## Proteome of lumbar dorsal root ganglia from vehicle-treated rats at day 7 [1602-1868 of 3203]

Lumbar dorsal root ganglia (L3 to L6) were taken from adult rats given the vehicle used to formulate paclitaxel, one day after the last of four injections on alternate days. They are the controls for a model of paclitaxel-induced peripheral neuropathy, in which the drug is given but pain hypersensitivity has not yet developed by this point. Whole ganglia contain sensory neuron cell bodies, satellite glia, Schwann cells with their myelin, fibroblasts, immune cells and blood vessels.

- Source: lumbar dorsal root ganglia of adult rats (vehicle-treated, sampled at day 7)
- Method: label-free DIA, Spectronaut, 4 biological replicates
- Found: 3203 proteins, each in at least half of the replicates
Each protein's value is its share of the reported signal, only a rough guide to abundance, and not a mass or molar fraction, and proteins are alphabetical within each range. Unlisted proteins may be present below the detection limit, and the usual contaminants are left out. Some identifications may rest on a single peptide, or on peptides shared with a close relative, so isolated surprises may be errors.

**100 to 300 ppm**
- eIF5-mimic protein 2 (Bzw1)
- Calsequestrin-1 (Casq1)
- Guanidinoacetate N-methyltransferase (Gamt)
- Growth factor receptor-bound protein 2 (Grb2)
- LIM and senescent cell antigen-like-containing domain protein (Lims1)
- Oxidation resistance protein 1 (Oxr1)
- Ubiquitin-like protein 3 (Ubl3)

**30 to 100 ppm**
- Septin-8 (A0A0G2K7G7)
- Acetoacetyl-CoA synthetase (Aacs)
- AP2-associated protein kinase 1 (Aak1)
- ATP-binding cassette sub-family D member 3 (Abcd3)
- Phosphatidylserine lipase ABHD16A (Abhd16a)
- Abraxas 2, BRISC complex subunit (Abraxas2)
- Complex I assembly factor ACAD9, mitochondrial (Acad9)
- Acyl-Coenzyme A binding domain containing 3 (Acbd3)
- AFG3-like matrix AAA peptidase subunit 2 (Afg3l2)
- Alkylglycerone-phosphate synthase (Agps)
- Adenylate kinase 2, mitochondrial (Ak2)
- ALG2, alpha-1,3/1,6-mannosyltransferase (Alg2)
- Ankyrin-3 (Ank3)
- Anoctamin (Ano10)
- Aminopeptidase N (Anpep)
- Adaptor protein, phosphotyrosine-interacting with PH domain and leucine zipper 1 (Appl1)
- Actin-related protein 2/3 complex subunit 1A (Arpc1a)
- Actin-related protein 2/3 complex subunit 1B (Arpc1b)
- Beta-arrestin-1 (Arrb1)
- Acetylserotonin O-methyltransferase-like (Asmtl)
- Ubiquitin-like-conjugating enzyme ATG3 (Atg3)
- Cysteine protease ATG4B (Atg4b)
- BAR/IMD domain-containing adapter protein 2-like 1 (Baiap2l1)
- 2-oxoisovalerate dehydrogenase subunit alpha, mitochondrial (Bckdha)
- BCL2-associated transcription factor 1, isoform CRA_a (Bclaf1)
- Complement component C9 (C9)
- Carbamoyl-phosphate synthetase 2, aspartate transcarbamylase, and dihydroorotase (Cad)
- Cysteinyl-tRNA synthetase (Cars)
- Caskin-1 (Caskin1)
- Chromobox 3 (Cbx3)
- OX-2 membrane glycoprotein (Cd200)
- Chitinase domain-containing protein 1 (Chid1)
- Cysteine and histidine-rich domain-containing protein 1 (Chordc1)
- Calmegin (Clgn)
- CLPTM1 regulator of GABA type A receptor forward-trafficking (Clptm1)
- Clustered mitochondria protein homolog (Cluh)
- Contactin-1 (Cntn1)
- Collagen type V alpha 2 chain (Col5a2)
- Coatomer subunit gamma-1 (Copg1)
- Coatomer subunit gamma (Copg2)
- COP9 signalosome subunit 5 (Cops5)
- COP9 signalosome complex subunit 8 (Cops8)
- Coronin-1A (Coro1a)
- Coronin (Coro1c)
- Cleavage and polyadenylation specific factor 6, 68kDa (Predicted), isoform CRA_b (Cpsf6)
- Cysteine sulfinic acid decarboxylase (Csad)
- Tyrosine-protein kinase CSK (Csk)
- Casein kinase II subunit alpha (Csnk2a1)
- C-terminal-binding protein 1 (Ctbp1)
- Cullin-3 (Cul3)
- DDB1 and CUL4-associated factor 7 (Dcaf7)
- Protein DEK (Dek)
- Disco-interacting protein 2 homolog B (Dip2b)
- DIRAS family GTPase 2 (Diras2)
- DnaJ homolog subfamily C member 10 (Dnajc10)
- Dipeptidyl peptidase 4 (Dpp4)
- Dual-specificity phosphatase 3 (Dusp3)
- Enoyl-CoA delta isomerase 2 (Eci2)
- Extracellular matrix protein 1 (Ecm1)
- EGF-containing fibulin-like extracellular matrix protein 1 (Efemp1)
- Eukaryotic translation initiation factor 1 (Eif1)
- Eukaryotic translation initiation factor 2A (Eif2a)
- Translation initiation factor eIF2B subunit delta (Eif2b4)
- Eukaryotic translation initiation factor 3 subunit G (Eif3g)
- Eukaryotic translation initiation factor 4, gamma 2 (Eif4g2)
- Eukaryotic translation initiation factor 4 gamma, 3 (Eif4g3)
- ER membrane protein complex subunit 7 (Emc7)
- ER membrane protein complex subunit 8 (Emc8)
- EPM2A-interacting protein 1 (Epm2aip1)
- Epidermal growth factor receptor pathway substrate 15 (Eps15)
- Endoplasmic reticulum metallopeptidase 1 (Ermp1)
- Eukaryotic peptide chain release factor subunit 1 (Etf1)
- ETHE1, persulfide dioxygenase (Ethe1)
- Exocyst complex component 4 (Exoc4)
- Acyl-CoA (8-3)-desaturase (Fads1)
- Oxaloacetate tautomerase FAHD1, mitochondrial (Fahd1)
- Family with sequence similarity 120A (Fam120a)
- Family with sequence similarity 98, member B (Fam98b)
- Fibroblast growth factor 1 (Fgf1)
- Flavin-containing monooxygenase 3 (Fmo3)
- Fructosamine-3-kinase-related protein (Fn3krp)
- FERM domain-containing protein 8 (Frmd8)
- Ferritin heavy chain (Fth1)
- Far upstream element-binding protein 3 (Fubp3)
- Alpha-(1,6)-fucosyltransferase (Fut8)
- Tyrosine-protein kinase Fyn (Fyn)
- Lysosomal alpha-glucosidase (Gaa)
- Trifunctional purine biosynthetic protein adenosine-3 (Gart)
- Grancalcin (Gca)
- Glutaryl-CoA dehydrogenase (Gcdh)
- Ganglioside-induced differentiation-associated-protein 1 (Gdap1)
- Glutathione hydrolase 7 (Ggt7)
- PDZ domain-containing protein GIPC1 (Gipc1)
- ARF GTPase-activating protein GIT1 (Git1)
- Beta-galactosidase (Glb1)
- Glucosamine-6-phosphate isomerase (Gnpda1)
- Golgin B1 (Golgb1)
- Golgi phosphoprotein 3 (Golph3)
- G-rich RNA sequence-binding factor 1 (Grsf1)
- Eukaryotic peptide chain release factor GTP-binding subunit ERF3B-like (Gspt1)
- Glutathione S-transferase kappa 1 (Gstk1)
- Glutathione S-transferase, theta 3 (Gstt3)
- Guanylate kinase 1 (Guk1)
- PTB domain-containing engulfment adapter protein 1 (Gulp1)
- H1 histone family, member X (H1fx)
- Hydroxyacyl glutathione hydrolase (Hagh)
- Histone deacetylase 6 (Hdac6)
- Hepatoma-derived growth factor-related protein 3 (Hdgfl3)
- Haloacid dehalogenase-like hydrolase domain-containing protein 2 (Hdhd2)
- Beta-hexosaminidase subunit alpha (Hexa)
- Gup1, glycerol uptake/transporter homolog (Yeast) (Predicted) (Hhatl)
- 3-hydroxyisobutyryl-CoA hydrolase, mitochondrial (Hibch)
- Heterogeneous nuclear ribonucleoprotein F (Hnrnpf)
- Heterogeneous nuclear ribonucleoprotein L-like (Hnrnpll)
- Heterogeneous nuclear ribonucleoprotein U-like 1 (Hnrnpul1)
- GTPase HRas (Hras)
- HtrA serine peptidase 2 (Htra2)
- Inosine-5'-monophosphate dehydrogenase 1 (Impdh1)
- Uncharacterized protein (Inf2)
- Importin 5 (Ipo5)
- Immunity-related GTPase Q (Irgq)
- IST1 homolog (Ist1)
- Integrin beta-3 (Itgb3)
- Inter-alpha-trypsin inhibitor heavy chain 5 (Itih5)
- Inosine triphosphate pyrophosphatase (Itpa)
- Intersectin-1 (Itsn1)
- Voltage-gated potassium channel subunit beta-2 (Kcnab2)
- KH domain-containing, RNA-binding, signal transduction-associated protein 1 (Khdrbs1)
- Kinesin-like protein (Kif3a)
- Importin subunit alpha (Kpna3)
- Lysosome-associated membrane glycoprotein 2 (Lamp2)
- LanC lantibiotic synthetase component C-like 2 (Bacterial) (Lancl2)
- Lamin B2 (Lmnb2)
- Signal recognition particle subunit SRP72 (LOC108348180)
- Lipoma-preferred partner homolog (Lpp)
- Leucine-rich repeat flightless-interacting protein 2 (Lrrfip2)
- LSM6 homolog, U6 small nuclear RNA and mRNA degradation-associated (Lsm6)
- Methionine adenosyltransferase 2 subunit beta (Mat2b)
- Matrilin 2 (Matn2)
- Magnesium-dependent phosphatase 1 (Mdp1)
- Malic enzyme (Me1)
- Methionine aminopeptidase (Metap1)
- Muscular LMNA-interacting protein (Mlip)
- Mitochondrial pyruvate carrier 2 (Mpc2)
- Musashi RNA-binding protein 2 (Msi2)
- NADH-ubiquinone oxidoreductase chain 5 (Mt-nd5)
- Metaxin 1 (Mtx1)
- Matrix remodeling-associated protein 8 (Mxra8)
- Myosin light chain kinase (Mylk)
- Unconventional myosin-Ie (Myo1e)
- Myocilin (Myoc)
- Alpha-N-acetylgalactosaminidase (Naga)
- N-acetyl-D-glucosamine kinase (Nagk)
- NSF attachment protein gamma (Napg)
- Nicastrin (Ncstn)
- NADH:ubiquinone oxidoreductase complex assembly factor 2 (Ndufaf2)
- NADH dehydrogenase [ubiquinone] 1 beta subcomplex subunit 1 (Ndufb1)
- NADH dehydrogenase (Ubiquinone) 1 beta subcomplex, 6 (Predicted) (Ndufb6)
- NADH dehydrogenase [ubiquinone] 1 subunit C2 (Ndufc2)
- Omega-amidase NIT2 (Nit2)
- Nucleolar protein 58 (Nop58)
- Nuclear protein localization protein 4 homolog (Nploc4)
- Nuclear mitotic apparatus protein 1 (Numa1)
- Nucleoporin 205 (Nup205)
- UDP-N-acetylglucosamine--peptide N-acetylglucosaminyltransferase 110 kDa subunit (Ogt)
- Oxysterol-binding protein (Osbpl3)
- Palmdelphin (Palmd)
- Propionyl-CoA carboxylase alpha chain, mitochondrial (Pcca)
- Propionyl-CoA carboxylase beta chain, mitochondrial (Pccb)
- Choline-phosphate cytidylyltransferase B (Pcyt1b)
- Dihydrolipoamide acetyltransferase component of pyruvate dehydrogenase complex (Pdhx)
- Pdxdc1 protein (Pdxdc1)
- Pyridoxal kinase (Pdxk)
- Phosphoglycerate mutase 2 (Pgam2)
- Plasminogen receptor (KT) (Plgrkt)
- Pyridoxal phosphate homeostasis protein (Plpbp)
- Protein O-glucosyltransferase 1 (Poglut1)
- Protein O-linked-mannose beta-1,4-N-acetylglucosaminyltransferase 2 (Pomgnt2)
- Pyrophosphatase (inorganic) 2 (Ppa2)
- Peptidyl-prolyl cis-trans isomerase (Ppil1)
- Protein phosphatase 1B (Ppm1b)
- Protein phosphatase methylesterase 1 (Ppme1)
- Serine/threonine-protein phosphatase PP1-beta catalytic subunit (Ppp1cb)
- Serine/threonine-protein phosphatase 2A 56 kDa regulatory subunit (Ppp2r5e)
- Exopolyphosphatase PRUNE1 (Prune1)
- Proteasome (Prosome, macropain) 26S subunit, non-ATPase, 12 (Psmd12)
- Polypyrimidine tract-binding protein 2 (Ptbp2)
- Prostaglandin reductase 2 (Ptgr2)
- Pleiotrophin (Ptn)
- Ester hydrolase C11orf54 homolog (Q5U2Q3)
- RAB10, member RAS oncogene family (Rab10)
- RAB2B, member RAS oncogene family (Rab2b)
- RAN GTPase-activating protein 1 (Rangap1)
- RAS related protein 2a (Rap2a)
- RNA-binding protein 8A (Rbm8a)
- Retinol-binding protein 1 (Rbp1)
- Retinol dehydrogenase 11 (Rdh11)
- Receptor expression-enhancing protein (Reep2)
- Similar to RIKEN cDNA 6430548M08 (RGD1304884)
- Similar to RIKEN cDNA 1300017J02 (RGD1310507)
- N-acetylaspartylglutamate synthase (Rimkla)
- RNA-binding protein with serine-rich domain 1 (Rnps1)
- Small ribosomal subunit protein uS19 (Rps15)
- Small ribosomal subunit protein eS27-like (Rps27l)
- RT1 class I, locus CE4 (RT1-CE4)
- Rhotekin (Rtkn)
- Protein S100-A11 (S100a11)
- Sec1 family domain-containing protein 1 (Scfd1)
- Selenocysteine lyase (Scly)
- SEC14-like protein 2 (Sec14l2)
- Serine protease inhibitor A3M (Serpina3m)
- Alpha-2 antiplasmin (Serpinf1)
- Serpin family F member 2 (Serpinf2)
- Plasma protease C1 inhibitor (Serping1)
- Actin-histidine N-methyltransferase (Setd3)
- Splicing factor 1 (Sf1)
- Splicing factor 3b, subunit 2 (Sf3b2)
- Sphingosine-1-phosphate lyase 1 (Sgpl1)
- SH3 and PX domains 2B (Sh3pxd2b)
- NAD-dependent protein deacylase sirtuin-5, mitochondrial (Sirt5)
- Mitochondrial dicarboxylate carrier (Slc25a10)
- Mitochondrial adenyl nucleotide antiporter SLC25A24 (Slc25a24)
- Anion exchange protein 2 (Slc4a2)
- Small nuclear ribonucleoprotein E (Snrpe)
- Small nuclear ribonucleoprotein G (Snrpg)
- SOGA family member 3 (Soga3)
- Sorbitol dehydrogenase (Sord)
- Signal peptidase complex subunit 2 (Spcs2)
- Signal peptidase complex subunit 3 (Spcs3)
- SLIT-ROBO Rho GTPase-activating protein 3 (Srgap3)
- Lupus La protein homolog (Ssb)
- Serine/threonine-protein kinase 24 (Stk24)
- Synaptojanin-2-binding protein (Synj2bp)
- Testis expressed gene 264 homolog (Mouse), isoform CRA_a (Tex264)
- Tia1 cytotoxic granule-associated RNA-binding protein-like 1 (Tial1)
- Tight junction protein ZO-1 (Tjp1)
- Transmembrane 7 superfamily member 2 (Tm7sf2)
- Transmembrane 9 superfamily member 2 (Tm9sf2)
- Thymosin beta-4 (Tmsb4x)
- Tensin 3 (Tns3)
- Mitochondrial import receptor subunit TOM40 homolog (Tomm40)
- Torsin-1A-interacting protein 1 (Tor1aip1)
- Tissue specific transplantation antigen P35B (Predicted), isoform CRA_a (Tsta3)
- Tetratricopeptide repeat domain 1 (Ttc1)
- Tumor suppressor candidate 3 (Tusc3)
- Protein tyrosine kinase 9-like (A6-related protein) (Predicted), isoform CRA_b (Twf2)
- Thioredoxin domain-containing protein 12 (Txndc12)
- Thioredoxin domain-containing protein 5 (Txndc5)
- SUMO-activating enzyme subunit 2 (Uba2)
- Ubiquitin-like modifier-activating enzyme 5 (Uba5)
- UTP--glucose-1-phosphate uridylyltransferase (Ugp2)
- Ubiquitin-specific peptidase 9, X-linked (Usp9x)
- Similar to Vacuolar protein sorting 26 homolog (VPS26 protein homolog), isoform CRA_a (Vps26b)
- Vacuolar protein sorting-associated protein 28 homolog (Vps28)
- Vacuolar protein sorting-associated protein 52 homolog (Vps52)
- Exportin-1 (Xpo1)
- Y-box-binding protein 3 (Ybx3)
- Synaptobrevin homolog YKT6 (Ykt6)
- YTH N(6)-methyladenosine RNA-binding protein 1 (Ythdf1)
- Zinc finger BED-type containing 5 (Zbed5)